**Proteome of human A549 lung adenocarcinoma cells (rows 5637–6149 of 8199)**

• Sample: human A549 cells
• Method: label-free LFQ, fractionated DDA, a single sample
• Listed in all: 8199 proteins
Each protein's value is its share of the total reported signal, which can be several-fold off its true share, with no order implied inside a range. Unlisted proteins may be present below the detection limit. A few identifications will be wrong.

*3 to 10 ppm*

| gene | protein |
| --- | --- |
| A8K7W3 | Protein SGT1 homolog |
| ABHD4 | (Lyso)-N-acylphosphatidylethanolamine lipase |
| ABL2 | Tyrosine-protein kinase ABL2 |
| ACAD8 | Isobutyryl-CoA dehydrogenase, mitochondrial |
| ACD | Adrenocortical dysplasia protein homolog |
| ACYP2 | Acylphosphatase-2 |
| ADAT1 | tRNA-specific adenosine deaminase 1 |
| ADGRL2 | Adhesion G protein-coupled receptor L2 |
| AGO1 | Protein argonaute-1 |
| AHCYL2 | Adenosylhomocysteinase 3 |
| AKT3 | RAC-gamma serine/threonine-protein kinase |
| AKTIP | AKT-interacting protein |
| ALG11 | GDP-Man:Man(3)GlcNAc(2)-PP-Dol alpha-1,2-mannosyltransferase |
| ALG12 | Dol-P-Man:Man(7)GlcNAc(2)-PP-Dol alpha-1,6-mannosyltransferase |
| ALKBH2 | DNA oxidative demethylase ALKBH2 |
| AMBRA1 | Activating molecule in BECN1-regulated autophagy protein 1 |
| ANAPC10 | Anaphase-promoting complex subunit 10 |
| ANK1 | Ankyrin-1 |
| ANKRD13A | Ankyrin repeat domain-containing protein 13A |
| AP3S2 | AP-3 complex subunit sigma-2 |
| APH1A | Gamma-secretase subunit APH-1A |
| APOBEC3F | single-stranded DNA cytosine deaminase |
| ARFGEF3 | Brefeldin A-inhibited guanine nucleotide-exchange protein 3 |
| ARHGAP10 | Rho GTPase-activating protein 10 |
| ARK2N | Protein ARK2N |
| ARSB | Arylsulfatase B |
| ASDURF | ASNSD1 upstream open reading frame protein |
| ASH1L | Histone-lysine N-methyltransferase ASH1L |
| ATAD2B | ATPase family AAA domain-containing protein 2B |
| ATF2 | Cyclic AMP-dependent transcription factor ATF-2 |
| ATG101 | Autophagy-related protein 101 |
| ATN1 | Atrophin-1 |
| ATP11A | Phospholipid-transporting ATPase IH |
| ATP6V0A2 | V-type proton ATPase 116 kDa subunit a 2 |
| ATRN | Attractin |
| ATXN1L | Ataxin-1-like |
| B3GALT6 | Beta-1,3-galactosyltransferase 6 |
| B3KQ18 | Alpha-1,3-mannosyl-glycoprotein 2-beta-N-acetylglucosaminyltransferase |
| B4DM67 | cDNA FLJ59343, highly similar to Exportin-2 |
| B4DTP6 | cDNA FLJ56908, highly similar to MORC family CW-type zinc finger 4 |
| B4GALT6 | Beta-1,4-galactosyltransferase 6 |
| B4GALT7 | Beta-1,4-galactosyltransferase 7 |
| B7Z5V6 | Lysosomal alpha-glucosidase |
| B8XCX8 | EPC1/ASXL2b fusion protein |
| BAK1 | Bcl-2 homologous antagonist/killer |
| BAZ2B | Bromodomain adjacent to zinc finger domain protein 2B |
| BCL2L12 | Bcl-2-like protein 12 |
| BEND3 | BEN domain-containing protein 3 |
| BICD1 | Protein bicaudal D homolog 1 |
| BLTP3B | Bridge-like lipid transfer protein family member 3B |
| BMP1 | Bone morphogenetic protein 1 |
| BOD1 | Biorientation of chromosomes in cell division protein 1 |
| BORCS8 | BLOC-1-related complex subunit 8 |
| BRF1 | Transcription factor IIIB 90 kDa subunit |
| BRMS1L | Breast cancer metastasis-suppressor 1-like protein |
| BSCL2 | Seipin |
| C18orf21 | UPF0711 protein C18orf21 |
| C1orf122 | Uncharacterized protein C1orf122 |
| C3orf38 | Uncharacterized protein C3orf38 |
| CABIN1 | Calcineurin-binding protein cabin-1 |
| CAPN5 | Calpain-5 |
| CARD8 | Caspase recruitment domain-containing protein 8 |
| CCDC102A | Coiled-coil domain-containing protein 102A |
| CCDC127 | Coiled-coil domain-containing protein 127 |
| CCDC134 | Coiled-coil domain-containing protein 134 |
| CCDC186 | Coiled-coil domain-containing protein 186 |
| CCDC85C | Coiled-coil domain-containing protein 85C |
| CCDC9B | Coiled-coil domain-containing protein 9B |
| CCND3 | G1/S-specific cyclin-D3 |
| CCNY | Cyclin-Y |
| CDC20 | Cell division cycle protein 20 homolog |
| CDC42EP1 | Cdc42 effector protein 1 |
| CDC45 | Cell division control protein 45 homolog |
| CDCA8 | Borealin |
| CDK8 | Cyclin-dependent kinase 8 |
| CDKN1B | Cyclin-dependent kinase inhibitor 1B |
| CEACAM1 | Cell adhesion molecule CEACAM1 |
| CELSR1 | Cadherin EGF LAG seven-pass G-type receptor 1 |
| CENATAC | Centrosomal AT-AC splicing factor |
| CENPH | Centromere protein H |
| CENPM | Centromere protein M |
| CENPT | Centromere protein T |
| CEP170B | Centrosomal protein of 170 kDa protein B |
| CEP192 | Centrosomal protein of 192 kDa |
| CEP44 | Centrosomal protein of 44 kDa |
| CEP76 | Centrosomal protein of 76 kDa |
| CEP78 | Centrosomal protein of 78 kDa |
| CEP85L | Centrosomal protein of 85 kDa-like |
| CETN3 | Centrin-3 |
| CHD6 | Chromodomain-helicase-DNA-binding protein 6 |
| CHML | Rab proteins geranylgeranyltransferase component A 2 |
| CHN1 | N-chimaerin |
| CIB1 | Calcium and integrin-binding protein 1 |
| CLK3 | Dual specificity protein kinase CLK3 |
| CMC2 | COX assembly mitochondrial protein 2 homolog |
| CMTM3 | CKLF-like MARVEL transmembrane domain-containing protein 3 |
| CNNM1 | Metal transporter CNNM1 |
| CNOT6L | CCR4-NOT transcription complex subunit 6-like |
| CNTNAP5 | Contactin-associated protein-like 5 |
| COMMD3 | COMM domain-containing protein 3 |
| COMMD7 | COMM domain-containing protein 7 |
| COQ7 | NADPH-dependent 3-demethoxyubiquinone 3-hydroxylase, mitochondrial |
| COX19 | Cytochrome c oxidase assembly protein COX19 |
| CRACD | Capping protein-inhibiting regulator of actin dynamics |
| CRELD2 | Protein disulfide isomerase CRELD2 |
| CROCC2 | Ciliary rootlet coiled-coil protein 2 |
| CSGALNACT1 | Chondroitin sulfate N-acetylgalactosaminyltransferase 1 |
| CSTA | Cystatin-A |
| CTSS | Cathepsin S |
| CUEDC1 | CUE domain-containing protein 1 |
| CUL9 | Cullin-9 |
| DAB2 | Disabled homolog 2 |
| DAXX | Death domain-associated protein 6 |
| DCAF10 | DDB1- and CUL4-associated factor 10 |
| DCUN1D3 | DCN1-like protein 3 |
| DDHD1 | Phospholipase DDHD1 |
| DDX3Y | ATP-dependent RNA helicase DDX3Y |
| DENND4A | C-myc promoter-binding protein |
| DENND5B | DENN domain-containing protein 5B |
| DERPC | Decreased expression in renal and prostate cancer protein |
| DGUOK | Deoxyguanosine kinase, mitochondrial |
| DHX35 | Probable ATP-dependent RNA helicase DHX35 |
| DIPK2A | Divergent protein kinase domain 2A |
| DMAC2 | Distal membrane-arm assembly complex protein 2 |
| DMXL1 | DmX-like protein 1 |
| DNLZ | DNL-type zinc finger protein |
| DOCK11 | Dedicator of cytokinesis protein 11 |
| DOLPP1 | Dolichyldiphosphatase 1 |
| DPH2 | 2-(3-amino-3-carboxypropyl)histidine synthase subunit 2 |
| DPH6 | Diphthine--ammonia ligase |
| DROSHA | Ribonuclease 3 |
| DSCC1 | Sister chromatid cohesion protein DCC1 |
| DTWD2 | tRNA-uridine aminocarboxypropyltransferase 2 |
| DYNC2I2 | Cytoplasmic dynein 2 intermediate chain 2 |
| EDEM2 | ER degradation-enhancing alpha-mannosidase-like protein 2 |
| EEF1AKMT4/EEF1AKMT4-ECE2 | EEF1A lysine methyltransferase 4 |
| EFR3A | Protein EFR3 homolog A |
| ELL | RNA polymerase II elongation factor ELL |
| ELP5 | Elongator complex protein 5 |
| EMC6 | ER membrane protein complex subunit 6 |
| EMC9 | ER membrane protein complex subunit 9 |
| ENDOG | Endonuclease G, mitochondrial |
| EOGT | EGF domain-specific O-linked N-acetylglucosamine transferase |
| ERCC1 | DNA excision repair protein ERCC-1 |
| ERICH1 | Glutamate-rich protein 1 |
| EYA4 | Protein phosphatase EYA4 |
| FAM111A | Serine protease FAM111A |
| FAM184A | Protein FAM184A |
| FAM210A | Protein FAM210A |
| FAM83G | Protein FAM83G |
| FARP2 | FERM, ARHGEF and pleckstrin domain-containing protein 2 |
| FBXL20 | F-box/LRR-repeat protein 20 |
| FBXO38 | F-box only protein 38 |
| FBXW11 | F-box/WD repeat-containing protein 11 |
| FDX2 | Ferredoxin-2, mitochondrial |
| FHIP1B | FHF complex subunit HOOK-interacting protein 1B |
| FIG4 | Polyphosphoinositide phosphatase |
| FIGNL1 | Fidgetin-like protein 1 |
| FKBP14 | Peptidyl-prolyl cis-trans isomerase FKBP14 |
| FKBP7 | Peptidyl-prolyl cis-trans isomerase FKBP7 |
| FLRT3 | Leucine-rich repeat transmembrane protein FLRT3 |
| FPGT | Fucose-1-phosphate guanylyltransferase |
| FRA10AC1 | Protein FRA10AC1 |
| FSAF1 | 40S small subunit processome assembly factor 1 |
| FYTTD1 | UAP56-interacting factor |
| GABRB3 | Gamma-aminobutyric acid receptor subunit beta-3 |
| GCOM1 | DNA-directed RNA polymerase II subunit GRINL1A |
| GCSH | Glycine cleavage system H protein, mitochondrial |
| GEMIN8 | Gem-associated protein 8 |
| GLIPR2 | Golgi-associated plant pathogenesis-related protein 1 |
| GLT8D1 | Glycosyltransferase 8 domain-containing protein 1 |
| GLUD2 | Glutamate dehydrogenase 2, mitochondrial |
| GNG11 | Guanine nucleotide-binding protein G(I)/G(S)/G(O) subunit gamma-11 |
| GNPTAB | N-acetylglucosamine-1-phosphotransferase subunits alpha/beta |
| GNPTG | N-acetylglucosamine-1-phosphotransferase subunit gamma |
| GOLGA7 | Golgin subfamily A member 7 |
| GPN3 | GPN-loop GTPase 3 |
| GPRIN2 | G protein-regulated inducer of neurite outgrowth 2 |
| GPSM1 | G-protein-signaling modulator 1 |
| GRTP1 | Growth hormone-regulated TBC protein 1 |
| GSE1 | Genetic suppressor element 1 |
| GSKIP | GSK3B-interacting protein |
| GSTM2 | Glutathione S-transferase Mu 2 |
| GTF2H3 | General transcription factor IIH subunit 3 |
| GTF2H4 | General transcription factor IIH subunit 4 |
| GTF3C6 | General transcription factor 3C polypeptide 6 |
| GTPBP8 | GTP-binding protein 8 |
| GTSE1 | G2 and S phase-expressed protein 1 |
| GUF1 | Translation factor GUF1, mitochondrial |
| GXYLT1 | Glucoside xylosyltransferase 1 |
| H7C417 | CRAL-TRIO domain-containing protein |
| HAUS2 | HAUS augmin-like complex subunit 2 |
| HAUS8 | HAUS augmin-like complex subunit 8 |
| HAVCR1 | Hepatitis A virus cellular receptor 1 |
| hCG_1994888 | Guanine nucleotide-binding protein subunit gamma |
| HEMK2 | Methyltransferase HEMK2 |
| HERC5 | E3 ISG15--protein ligase HERC5 |
| HEXIM2 | Protein HEXIM2 |
| HGSNAT | Heparan-alpha-glucosaminide N-acetyltransferase |
| HID1 | Protein HID1 |
| HLA-E | HLA class I histocompatibility antigen, alpha chain E |
| HMG20B | SWI/SNF-related matrix-associated actin-dependent regulator of chromatin subfamily E member 1-related |
| HMGXB4 | HMG domain-containing protein 4 |
| HNF1A | Hepatocyte nuclear factor 1-alpha |
| HOOK1 | Protein Hook homolog 1 |
| HOOK2 | Protein Hook homolog 2 |
| HPS5 | BLOC-2 complex member HPS5 |
| HSCB | Iron-sulfur cluster co-chaperone protein HscB |
| HYCC1 | Hyccin |
| ICE2 | Little elongation complex subunit 2 |
| ICMT | Protein-S-isoprenylcysteine O-methyltransferase |
| IFI16 | Gamma-interferon-inducible protein 16 |
| IFRD2 | Interferon-related developmental regulator 2 |
| IFT20 | Intraflagellar transport protein 20 homolog |
| ING5 | Inhibitor of growth protein 5 |
| INO80 | Chromatin-remodeling ATPase INO80 |
| INPP1 | Inositol polyphosphate 1-phosphatase |
| INPP5F | Phosphatidylinositide phosphatase SAC2 |
| IRF5 | Interferon regulatory factor 5 |
| ISG20 | Interferon-stimulated gene 20 kDa protein |
| ITFG1 | T-cell immunomodulatory protein |
| KANSL1 | KAT8 regulatory NSL complex subunit 1 |
| KANSL2 | KAT8 regulatory NSL complex subunit 2 |
| KANSL3 | KAT8 regulatory NSL complex subunit 3 |
| KBTBD11 | Kelch repeat and BTB domain-containing protein 11 |
| KCTD12 | BTB/POZ domain-containing protein KCTD12 |
| KCTD20 | BTB/POZ domain-containing protein KCTD20 |
| KDM1B | Lysine-specific histone demethylase 2 |
| KDM6A | Lysine-specific demethylase 6A |
| KIF18B | Kinesin-like protein KIF18B |
| KLF5 | Krueppel-like factor 5 |
| KLHL11 | Kelch-like protein 11 |
| KLHL22 | Kelch-like protein 22 |
| KNSTRN | Small kinetochore-associated protein |
| KRT73 | Keratin, type II cytoskeletal 73 |
| KSR1 | Kinase suppressor of Ras 1 |
| KYAT1 | Kynurenine--oxoglutarate transaminase 1 |
| LAMA1 | Laminin subunit alpha-1 |
| LDAF1 | Lipid droplet assembly factor 1 |
| LDLRAP1 | Low density lipoprotein receptor adapter protein 1 |
| LIAT1 | Protein LIAT1 |
| LIG4 | DNA ligase 4 |
| LMBRD1 | Lysosomal cobalamin transport escort protein LMBD1 |
| LMTK2 | Serine/threonine-protein kinase LMTK2 |
| LRCH4 | Leucine-rich repeat and calponin homology domain-containing protein 4 |
| LRRC58 | Leucine-rich repeat-containing protein 58 |
| MACROD1 | ADP-ribose glycohydrolase MACROD1 |
| MAD2L1BP | MAD2L1-binding protein |
| MAGED1 | Melanoma-associated antigen D1 |
| MAGI1 | Membrane-associated guanylate kinase, WW and PDZ domain-containing protein 1 |
| MAN1A2 | Mannosyl-oligosaccharide 1,2-alpha-mannosidase IB |
| MAP3K4 | Mitogen-activated protein kinase kinase kinase 4 |
| MAPKAP1 | Target of rapamycin complex 2 subunit MAPKAP1 |
| MARVELD1 | MARVEL domain-containing protein 1 |
| MASTL | Serine/threonine-protein kinase greatwall |
| MAX | Protein max |
| MBOAT2 | Membrane-bound glycerophospholipid O-acyltransferase 2 |
| MCRIP2 | MAPK regulated corepressor interacting protein 2 |
| MCUB | Calcium uniporter regulatory subunit MCUb, mitochondrial |
| MEAF6 | Chromatin modification-related protein MEAF6 |
| MED21 | Mediator of RNA polymerase II transcription subunit 21 |
| MED28 | Mediator of RNA polymerase II transcription subunit 28 |
| MED6 | Mediator of RNA polymerase II transcription subunit 6 |
| MED9 | Mediator of RNA polymerase II transcription subunit 9 |
| MICALL2 | MICAL-like protein 2 |
| MICU1 | Calcium uptake protein 1, mitochondrial |
| MINDY3 | Ubiquitin carboxyl-terminal hydrolase MINDY-3 |
| MKNK1 | MAP kinase-interacting serine/threonine-protein kinase 1 |
| MLLT3 | Protein AF-9 |
| MOB2 | MOB kinase activator 2 |
| MON1B | Vacuolar fusion protein MON1 homolog B |
| MPC2 | Mitochondrial pyruvate carrier 2 |
| MRGBP | MRG/MORF4L-binding protein |
| MRPS21 | Small ribosomal subunit protein bS21m |
| MTARC1 | Mitochondrial amidoxime-reducing component 1 |
| MTFMT | Methionyl-tRNA formyltransferase, mitochondrial |
| MTFR1L | Mitochondrial fission regulator 1-like |
| MTRES1 | Mitochondrial transcription rescue factor 1 |
| MUL1 | Mitochondrial ubiquitin ligase activator of NFKB 1 |
| MVB12A | Multivesicular body subunit 12A |
| MYO18B | Unconventional myosin-XVIIIb |
| MYPN | Myopalladin |
| MYRF | Myelin regulatory factor |
| N4BP2 | Nedd4 binding protein 2 |
| NAGA | Alpha-N-acetylgalactosaminidase |
| NAGPA | N-acetylglucosamine-1-phosphodiester alpha-N-acetylglucosaminidase |
| NANP | N-acylneuraminate-9-phosphatase |
| NARF | Nuclear prelamin A recognition factor |
| NAT1 | Arylamine N-acetyltransferase 1 |
| NAV1 | Neuron navigator 1 |
| NCBP2AS2 | Protein NCBP2AS2 |
| NCK2 | Cytoplasmic protein NCK2 |
| NCKIPSD | NCK-interacting protein with SH3 domain |
| NCOA2 | Nuclear receptor coactivator 2 |
| NDOR1 | NADPH-dependent diflavin oxidoreductase 1 |
| NEO1 | Neogenin |
| NEURL4 | Neuralized-like protein 4 |
| NFIB | Nuclear factor 1 B-type |
| NFYB | Nuclear transcription factor Y subunit beta |
| NGEF | Ephexin-1 |
| NKIRAS2 | NF-kappa-B inhibitor-interacting Ras-like protein 2 |
| NKTR | NK-tumor recognition protein |
| NOMO2/NOMO3 | BOS complex subunit NOMO2 |
| NRDE2 | Nuclear exosome regulator NRDE2 |
| NRG1 | Pro-neuregulin-1, membrane-bound isoform |
| NTAN1 | Protein N-terminal asparagine amidohydrolase |
| NUDT8 | Mitochondrial coenzyme A diphosphatase NUDT8 |
| OAS1 | 2'-5'-oligoadenylate synthase 1 |
| ORMDL3 | ORM1-like protein 3 |
| OSBPL10 | Oxysterol-binding protein-related protein 10 |
| OSBPL5 | Oxysterol-binding protein-related protein 5 |
| OTUD5 | OTU domain-containing protein 5 |
| PAGR1 | PAXIP1-associated glutamate-rich protein 1 |
| PALD1 | Paladin |
| PAPOLG | Poly(A) polymerase gamma |
| PCBD2 | Pterin-4-alpha-carbinolamine dehydratase 2 |
| PCED1B | PC-esterase domain-containing protein 1B |
| PCGF6 | Polycomb group RING finger protein 6 |
| PCMTD1 | Protein-L-isoaspartate O-methyltransferase domain-containing protein 1 |
| PCNX3 | Pecanex-like protein 3 |
| PDCD2 | Programmed cell death protein 2 |
| PDCL | Phosducin-like protein |
| PDE1C | Dual specificity calcium/calmodulin-dependent 3',5'-cyclic nucleotide phosphodiesterase 1C |
| PDE4B | 3',5'-cyclic-AMP phosphodiesterase 4B |
| PDE4DIP | Myomegalin |
| PDXP | Chronophin |
| PEAK1 | Inactive tyrosine-protein kinase PEAK1 |
| PEX6 | Peroxisomal ATPase PEX6 |
| PHF12 | PHD finger protein 12 |
| PHF8 | Histone lysine demethylase PHF8 |
| PHLDA1 | Pleckstrin homology-like domain family A member 1 |
| PHLDA2 | Pleckstrin homology-like domain family A member 2 |
| PHYH | Phytanoyl-CoA dioxygenase, peroxisomal |
| PIGR | Polymeric immunoglobulin receptor |
| PIK3CB | Phosphatidylinositol 4,5-bisphosphate 3-kinase catalytic subunit beta isoform |
| PIKFYVE | 1-phosphatidylinositol 3-phosphate 5-kinase |
| pk | Protein kinase |
| PLCD1 | 1-phosphatidylinositol 4,5-bisphosphate phosphodiesterase delta-1 |
| PLCXD3 | PI-PLC X domain-containing protein 3 |
| PLEKHO2 | Pleckstrin homology domain-containing family O member 2 |
| PLPP1 | Phospholipid phosphatase 1 |
| PLPP2 | Phospholipid phosphatase 2 |
| PLPP6 | Polyisoprenoid diphosphate/phosphate phosphohydrolase PLPP6 |
| PNISR | Arginine/serine-rich protein PNISR |
| PNMA2 | Paraneoplastic antigen Ma2 |
| POLR3C | DNA-directed RNA polymerase III subunit RPC3 |
| POMK | Protein O-mannose kinase |
| POP5 | Ribonuclease P/MRP protein subunit POP5 |
| PPP2R2D | Serine/threonine-protein phosphatase 2A 55 kDa regulatory subunit B delta isoform |
| PRKAA2 | 5'-AMP-activated protein kinase catalytic subunit alpha-2 |
| PRKAB2 | 5'-AMP-activated protein kinase subunit beta-2 |
| PROSER2 | Proline and serine-rich protein 2 |
| PRSS23 | Serine protease 23 |
| PSMG4 | Proteasome assembly chaperone 4 |
| PTAR1 | Protein prenyltransferase alpha subunit repeat-containing protein 1 |
| PTDSS1 | Phosphatidylserine synthase 1 |
| PTP4A1 | Protein tyrosine phosphatase type IVA 1 |
| PTPMT1 | Phosphatidylglycerophosphatase and protein-tyrosine phosphatase 1 |
| PUS7L | Pseudouridylate synthase PUS7L |
| PYROXD2 | Pyridine nucleotide-disulfide oxidoreductase domain-containing protein 2 |
| QPCT | Glutaminyl-peptide cyclotransferase |
| R3HCC1 | R3H and coiled-coil domain-containing protein 1 |
| RAB11A | Ras-related protein Rab-11A |
| RAB22A | Ras-related protein Rab-22A |
| RAB3A | Ras-related protein Rab-3A |
| RAB3B | Ras-related protein Rab-3B |
| RAB3D | Ras-related protein Rab-3D |
| RAB4B | Ras-related protein Rab-4B |
| RABL2B/RABL2A | Rab-like protein 2B |
| RAD1 | Cell cycle checkpoint protein RAD1 |
| RAD17 | Cell cycle checkpoint protein RAD17 |
| RALGAPA2 | Ral GTPase-activating protein subunit alpha-2 |
| RASSF7 | Ras association domain-containing protein 7 |
| RC3H1 | Roquin-1 |
| RECQL4 | ATP-dependent DNA helicase Q4 |
| RERE | Arginine-glutamic acid dipeptide repeats protein |
| RFX5 | DNA-binding protein RFX5 |
| RHBDD2 | Rhomboid domain-containing protein 2 |
| RIN2 | Ras and Rab interactor 2 |
| RNF149 | E3 ubiquitin-protein ligase RNF149 |
| RNF170 | E3 ubiquitin-protein ligase RNF170 |
| RNF7 | RING-box protein 2 |
| ROR1 | Inactive tyrosine-protein kinase transmembrane receptor ROR1 |
| RPAIN | RPA-interacting protein |
| RPAP2 | Putative RNA polymerase II subunit B1 CTD phosphatase RPAP2 |
| RPS6KA4 | Ribosomal protein S6 kinase alpha-4 |
| RPS6KA5 | Ribosomal protein S6 kinase alpha-5 |
| RSPRY1 | RING finger and SPRY domain-containing protein 1 |
| RUFY2 | RUN and FYVE domain-containing protein 2 |
| RWDD4 | RWD domain-containing protein 4 |
| SBF2 | Myotubularin-related protein 13 |
| SCD5 | Stearoyl-CoA desaturase 5 |
| SCFD2 | Sec1 family domain-containing protein 2 |
| SCRN3 | Secernin-3 |
| SDHAF2 | Succinate dehydrogenase assembly factor 2, mitochondrial |
| SDHAF4 | Succinate dehydrogenase assembly factor 4, mitochondrial |
| SEC14L1 | SEC14-like protein 1 |
| SELENOF | Selenoprotein F |
| SERINC3 | Serine incorporator 3 |
| SGCD | Delta-sarcoglycan |
| SGPP1 | Sphingosine-1-phosphate phosphatase 1 |
| SH3BP5L | SH3 domain-binding protein 5-like |
| SIN3B | Paired amphipathic helix protein Sin3b |
| SLC12A6 | Solute carrier family 12 member 6 |
| SLC25A19 | Mitochondrial thiamine pyrophosphate carrier |
| SLC25A25 | Mitochondrial adenyl nucleotide antiporter SLC25A25 |
| SLC25A32 | Solute carrier family 25 member 32 |
| SLC2A3/SLC2A14 | Solute carrier family 2, facilitated glucose transporter member 3 |
| SLC30A7 | Zinc transporter 7 |
| SLC35A2 | UDP-galactose translocator |
| SLC35F2 | Solute carrier family 35 member F2 |
| SLC38A9 | Neutral amino acid transporter 9 |
| SLC39A11 | Zinc transporter ZIP11 |
| SLC6A6 | Sodium- and chloride-dependent taurine transporter |
| SLC9A7 | Sodium/hydrogen exchanger 7 |
| SMARCD3 | SWI/SNF-related matrix-associated actin-dependent regulator of chromatin subfamily D member 3 |
| SMYD2 | N-lysine methyltransferase SMYD2 |
| SMYD4 | Protein-lysine N-methyltransferase SMYD4 |
| SNX30 | Sorting nexin-30 |
| SNX33 | Sorting nexin-33 |
| SORT1 | Sortilin |
| SPINDOC | Spindlin interactor and repressor of chromatin-binding protein |
| SPTY2D1 | Protein SPT2 homolog |
| SS18 | Protein SSXT |
| SSH1 | Protein phosphatase Slingshot homolog 1 |
| SSNA1 | Microtubule nucleation factor SSNA1 |
| STARD3NL | STARD3 N-terminal-like protein |
| STAT5B | Signal transducer and activator of transcription 5B |
| STEAP2 | Metalloreductase STEAP2 |
| STX17 | Syntaxin-17 |
| STXBP5 | Syntaxin-binding protein 5 |
| SUFU | Suppressor of fused homolog |
| SURF1 | Surfeit locus protein 1 |
| SYF2 | Pre-mRNA-splicing factor SYF2 |
| SYTL2 | Synaptotagmin-like protein 2 |
| TAF2 | Transcription initiation factor TFIID subunit 2 |
| TAF5L | TAF5-like RNA polymerase II p300/CBP-associated factor-associated factor 65 kDa subunit 5L |
| TASOR2 | Protein TASOR 2 |
| TDRP | Testis development-related protein |
| TFPI2 | Tissue factor pathway inhibitor 2 |
| TGFB2 | Transforming growth factor beta-2 proprotein |
| THY1 | Thy-1 membrane glycoprotein |
| TIMM10B | Mitochondrial import inner membrane translocase subunit Tim10 B |
| TIMM22 | Mitochondrial import inner membrane translocase subunit Tim22 |
| TIMP1 | Metalloproteinase inhibitor 1 |
| TIPIN | TIMELESS-interacting protein |
| TK2 | Thymidine kinase 2, mitochondrial |
| TMBIM1 | Protein lifeguard 3 |
| TMEM120A | Transmembrane protein 120A |
| TMEM14C | Transmembrane protein 14C |
| TMEM161A | Transmembrane protein 161A |
| TMEM237 | Transmembrane protein 237 |
| TMEM41A | Transmembrane protein 41A |
| TMEM51 | Transmembrane protein 51 |
| TNFRSF10A | Tumor necrosis factor receptor superfamily member 10A |
| TPRKB | EKC/KEOPS complex subunit TPRKB |
| TRAPPC10 | Trafficking protein particle complex subunit 10 |
| TRAPPC13 | Trafficking protein particle complex subunit 13 |
| TRAPPC2L | Trafficking protein particle complex subunit 2-like protein |
| TRAPPC9 | Trafficking protein particle complex subunit 9 |
| TREX1 | Three-prime repair exonuclease 1 |
| TRIM9 | E3 ubiquitin-protein ligase TRIM9 |
| TRIML2 | Probable E3 ubiquitin-protein ligase TRIML2 |
| TRIT1 | tRNA dimethylallyltransferase |
| TRMT10A | tRNA methyltransferase 10 homolog A |
| TRMT11 | tRNA (guanine(10)-N(2))-methyltransferase TRMT11 |
| TRPM4 | Transient receptor potential cation channel subfamily M member 4 |
| TRUB2 | Pseudouridylate synthase TRUB2, mitochondrial |
| TTC39C | Tetratricopeptide repeat protein 39C |
| TTL | Tubulin--tyrosine ligase |
| TTPAL | Alpha-tocopherol transfer protein-like |
| TUSC3 | Dolichyl-diphosphooligosaccharide--protein glycosyltransferase subunit TUSC3 |
| TUT4 | Terminal uridylyltransferase 4 |
| UAP1L1 | UDP-N-acetylhexosamine pyrophosphorylase-like protein 1 |
| UBALD1 | UBA-like domain-containing protein 1 |
| UBE2B | Ubiquitin-conjugating enzyme E2 B |
| UBE2E1 | Ubiquitin-conjugating enzyme E2 E1 |
| UBIAD1 | UbiA prenyltransferase domain-containing protein 1 |
| UBXN2B | UBX domain-containing protein 2B |
| UGGT2 | UDP-glucose:glycoprotein glucosyltransferase 2 |
| UNC119 | Protein unc-119 homolog A |
| UNC13D | Protein unc-13 homolog D |
| USP13 | Ubiquitin carboxyl-terminal hydrolase 13 |
| USP30 | Ubiquitin carboxyl-terminal hydrolase 30 |
| USP33 | Ubiquitin carboxyl-terminal hydrolase 33 |
| UTP23 | rRNA-processing protein UTP23 homolog |
| VPS13B | Intermembrane lipid transfer protein VPS13B |
| WBP4 | WW domain-binding protein 4 |
| WDR37 | WD repeat-containing protein 37 |
| WDR45 | WD repeat domain phosphoinositide-interacting protein 4 |
| WDR45B | WD repeat domain phosphoinositide-interacting protein 3 |
| WDR47 | WD repeat-containing protein 47 |
| WDR59 | GATOR2 complex protein WDR59 |
| WDR89 | WD repeat-containing protein 89 |
| WWOX | WW domain-containing oxidoreductase |
| XPA | DNA repair protein complementing XP-A cells |
| ZBTB20 | Zinc finger and BTB domain-containing protein 20 |
| ZBTB21 | Zinc finger and BTB domain-containing protein 21 |
| ZC3H6 | Zinc finger CCCH domain-containing protein 6 |
| ZCCHC17 | Zinc finger CCHC domain-containing protein 17 |
| ZDHHC17 | Palmitoyltransferase ZDHHC17 |
| ZNF217 | Zinc finger protein 217 |
| ZNF24 | Zinc finger protein 24 |
| ZNF280D | Zinc finger protein 280D |
| ZNF292 | Zinc finger protein 292 |
| ZNF362 | Zinc finger protein 362 |
| ZNF48 | Zinc finger protein 48 |
| ZNF511 | Zinc finger protein 511 |
| ZNF629 | Zinc finger protein 629 |
| ZNF644 | Zinc finger protein 644 |
| ZNF668 | Zinc finger protein 668 |
| ZNF862 | Zinc finger protein 862 |
| ZNRF2 | E3 ubiquitin-protein ligase ZNRF2 |